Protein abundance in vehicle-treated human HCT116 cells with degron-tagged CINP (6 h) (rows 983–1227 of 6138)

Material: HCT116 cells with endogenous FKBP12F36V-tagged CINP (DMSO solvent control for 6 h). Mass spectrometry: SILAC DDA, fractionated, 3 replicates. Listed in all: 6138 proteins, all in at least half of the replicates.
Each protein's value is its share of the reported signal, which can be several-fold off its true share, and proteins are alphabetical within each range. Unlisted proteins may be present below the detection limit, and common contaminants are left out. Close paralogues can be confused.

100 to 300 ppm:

| gene name | accession |
| --- | --- |
| A0A0B4J2E5 | A0A0B4J2E5 |
| A0A6Q8PHK0 | A0A6Q8PHK0 |
| ABLIM1 | O14639 |
| ACAD9 | Q9H845 |
| ACAT2 | Q9BWD1 |
| ACP1 | P24666 |
| ACTBL2 | Q562R1 |
| ACTR3 | P61158 |
| ADSL | P30566 |
| AHSA1 | O95433 |
| AK3 | Q9UIJ7 |
| ALDH1B1 | P30837 |
| ALDH2 | P05091 |
| ALDH3A2 | P51648 |
| ALDOC | P09972 |
| ALPP | P05187 |
| ANXA4 | P09525 |
| AP1B1 | Q10567 |
| AP3B1 | O00203 |
| ATAD3A | Q9NVI7 |
| ATL3 | Q6DD88 |
| ATP5IF1 | Q9UII2 |
| ATP5ME | P56385 |
| ATP6V1C1 | P21283 |
| ATXN10 | Q9UBB4 |
| BAG2 | O95816 |
| BCCIP | Q9P287 |
| BLMH | Q13867 |
| BRD2 | P25440 |
| BYSL | Q13895 |
| BZW2 | Q9Y6E2 |
| C2orf72 | A6NCS6 |
| CAB39 | Q9Y376 |
| CALD1 | Q05682 |
| CAPN1 | P07384 |
| CAT | P04040 |
| CAVIN1 | Q6NZI2 |
| CCDC86 | Q9H6F5 |
| CCDC9B | Q6ZUT6 |
| CD2AP | Q9Y5K6 |
| CD9 | P21926 |
| CDC73 | Q6P1J9 |
| CDH1 | P12830 |
| CDH3 | P22223 |
| CDK12 | Q9NYV4 |
| CHERP | Q8IWX8 |
| CHMP4A | E9PQI5 |
| CNN3 | Q15417 |
| CNPY2 | Q9Y2B0 |
| COPG2 | Q9UBF2 |
| COPS6 | Q7L5N1 |
| CPT2 | P23786 |
| CRYZ | Q08257 |
| CSDE1 | O75534 |
| CSNK2A2 | P19784 |
| CYRIB | Q9NUQ9 |
| DDX19A | Q9NUU7 |
| DDX39A | O00148 |
| DECR1 | Q16698 |
| DNAAF5 | Q86Y56 |
| DNAJC7 | Q99615 |
| DPP3 | Q9NY33 |
| DUT | P33316 |
| EBNA1BP2 | Q99848 |
| EEF1E1 | O43324 |
| EFHD2 | Q96C19 |
| EHD1 | Q9H4M9 |
| EIF3E | P60228 |
| EMG1 | Q92979 |
| EPS8L2 | Q9H6S3 |
| ERH | P84090 |
| ERO1A | Q96HE7 |
| ERP29 | P30040 |
| ESF1 | Q9H501 |
| ETF1 | P62495 |
| FAM120A | Q9NZB2 |
| FAM162A | Q96A26 |
| FAM50A | Q14320 |
| FKBP2 | P26885 |
| FN1 | P02751 |
| FTO | Q9C0B1 |
| GAA | P10253 |
| GAR1 | Q9NY12 |
| GATD3 | P0DPI2 |
| GET3 | O43681 |
| GFM1 | Q96RP9 |
| GIPC1 | O14908 |
| GLRX3 | O76003 |
| GSN | P06396 |
| GSS | P48637 |
| GTF2F2 | P13984 |
| GTF2I | P78347 |
| H2AC21 | Q8IUE6 |
| HADH | Q16836 |
| HDHD5 | Q9BXW7 |
| HIBCH | Q6NVY1 |
| HLA-A | P04439 |
| HMBS | P08397 |
| HMGB3 | O15347 |
| HMOX2 | P30519 |
| HNRNPH3 | P31942 |
| HSPA4L | O95757 |
| HSPA6 | P17066 |
| IDH2 | P48735 |
| IPO7 | O95373 |
| ITGA2 | P17301 |
| ITGB4 | P16144 |
| LACTB2 | Q53H82 |
| LRPAP1 | P30533 |
| MACF1 | H3BPE1 |
| MAGOHB | Q96A72 |
| MAOB | P27338 |
| MAPK1 | P28482 |
| MCAT | Q8IVS2 |
| MCMBP | Q9BTE3 |
| MDC1 | Q14676 |
| MIA3 | Q5JRA6 |
| MIPEP | Q99797 |
| MRPL15 | Q9P015 |
| MRPS28 | Q9Y2Q9 |
| MRPS35 | P82673 |
| MRPS7 | Q9Y2R9 |
| MRPS9 | P82933 |
| MTA1 | Q13330 |
| MVD | P53602 |
| NCBP1 | Q09161 |
| NDUFV1 | P49821 |
| NIBAN2 | Q96TA1 |
| NIFK | Q9BYG3 |
| NMT1 | P30419 |
| NOSIP | Q9Y314 |
| NSA2 | O95478 |
| NUCB1 | Q02818 |
| NUP153 | P49790 |
| NUP205 | Q92621 |
| NUP210 | Q8TEM1 |
| NUTF2 | P61970 |
| NXN | Q6DKJ4 |
| OGA | O60502 |
| PAFAH1B3 | Q15102 |
| PAPSS1 | O43252 |
| PCNP | Q8WW12 |
| PDCD5 | O14737 |
| PDLIM7 | Q9NR12 |
| PDXK | O00764 |
| PEDS1-UBE2V1 | I3L0A0 |
| PFDN2 | Q9UHV9 |
| PFKL | P17858 |
| PGM3 | O95394 |
| PLIN3 | O60664 |
| PLXNB2 | O15031 |
| POLR2B | P30876 |
| POLRMT | O00411 |
| POP1 | Q99575 |
| PPA2 | Q9H2U2 |
| PPL | O60437 |
| PPP6R3 | Q5H9R7 |
| PRPF4 | O43172 |
| PSMB6 | P28072 |
| PSMD14 | O00487 |
| PSMD5 | Q16401 |
| PSMD8 | P48556 |
| PSME1 | Q06323 |
| PSME3 | P61289 |
| PUS1 | Q9Y606 |
| PUS7 | Q96PZ0 |
| RAB11FIP1 | Q6WKZ4 |
| RAB14 | P61106 |
| RAB6A | P20340 |
| RBBP7 | Q16576 |
| RBM12 | Q9NTZ6 |
| RBM39 | Q14498 |
| RCN1 | Q15293 |
| RDX | P35241 |
| REEP5 | Q00765 |
| RFC2 | P35250 |
| RFC3 | P40938 |
| ROCK2 | O75116 |
| RPA1 | P27694 |
| RPL30 | P62888 |
| RPN2 | P04844 |
| RPS23 | P62266 |
| RRAS | P10301 |
| RRM1 | P23921 |
| RRP15 | Q9Y3B9 |
| RRP9 | O43818 |
| RTN4 | Q9NQC3 |
| SAE1 | Q9UBE0 |
| SARS2 | Q9NP81 |
| SCP2 | P22307 |
| SDAD1 | Q9NVU7 |
| SEC22B | O75396 |
| SEPTIN11 | Q9NVA2 |
| SFXN1 | Q9H9B4 |
| SHTN1 | A0MZ66 |
| SIN3A | Q96ST3 |
| SLC25A1 | P53007 |
| SLC25A22 | Q9H936 |
| SLC25A6 | P12236 |
| SLC7A5 | Q01650 |
| SMARCA4 | P51532 |
| SMCHD1 | A6NHR9 |
| SMPD4 | Q9NXE4 |
| SNW1 | Q13573 |
| SNX2 | O60749 |
| SNX3 | O60493 |
| SOD2 | P04179 |
| SRP14 | P37108 |
| SRP9 | P49458 |
| SRSF6 | Q13247 |
| SSBP1 | Q04837 |
| STAU1 | O95793 |
| STT3A | P46977 |
| SUCLG1 | P53597 |
| SYMPK | Q92797 |
| TARDBP | Q13148 |
| TBCD | Q9BTW9 |
| TBL2 | Q9Y4P3 |
| TCF25 | Q9BQ70 |
| TIMM50 | Q3ZCQ8 |
| TMA7/TMA7B | Q9Y2S6 |
| TMEM43 | Q9BTV4 |
| TMOD3 | Q9NYL9 |
| TMX1 | Q9H3N1 |
| TOMM34 | Q15785 |
| TOP2A | P11388 |
| TRA2B | P62995 |
| TRIP10 | Q15642 |
| TSR1 | Q2NL82 |
| UBXN1 | Q04323 |
| UFD1 | Q92890 |
| UMPS | P11172 |
| UQCRQ | O14949 |
| USP14 | P54578 |
| UTP25 | Q68CQ4 |
| UTP4 | Q969X6 |
| VPS29 | Q9UBQ0 |
| WDR12 | Q9GZL7 |
| WDR46 | O15213 |
| XPO5 | Q9HAV4 |
| YME1L1 | Q96TA2 |
| ZFR | Q96KR1 |
| ZNF207 | O43670 |
| ZNF638 | Q14966 |
| ZYX | Q15942 |